Title: Small ribosomal subunit protein uS8B (RPS22B), Saccharomyces cerevisiae

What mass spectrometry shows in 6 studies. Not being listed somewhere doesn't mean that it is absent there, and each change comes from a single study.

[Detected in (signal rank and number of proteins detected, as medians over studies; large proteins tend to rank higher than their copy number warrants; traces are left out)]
• yeast bread (Triticum aestivum with Saccharomyces cerevisiae) [rank 410 of 1400 (1 study)]

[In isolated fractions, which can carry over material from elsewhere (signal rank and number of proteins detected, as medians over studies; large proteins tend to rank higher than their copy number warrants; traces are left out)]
• cultured cells, ribosomes [rank 21 of 1900 (1 study)]
• cultured cells, chromatin [rank 480 of 4600 (1 study)]
• cultured cells, vacuoles [rank 460 of 2000 (1 study)]
• cultured cells, vacuolar membrane [rank 630 of 2600 (1 study)]

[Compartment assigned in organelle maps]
• ribosome [yeast cells]